PDLIM1 – PDZ and LIM domain 1 in Felis catus

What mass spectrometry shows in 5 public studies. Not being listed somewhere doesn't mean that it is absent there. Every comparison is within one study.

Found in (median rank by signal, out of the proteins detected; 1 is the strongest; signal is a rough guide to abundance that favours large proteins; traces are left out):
- renal medulla	no. 390 of 2400 (1 study)
- heart	no. 230 of 530 (1 study)
- renal cortex	no. 550 of 2600 (1 study)
- skeletal muscle	no. 610 of 2100 (1 study)
- blood serum	no. 580 of 1600 (1 study)
- oocytes	no. 1000 of 3200 (1 study)
- connective tissue	no. 790 of 1800 (1 study)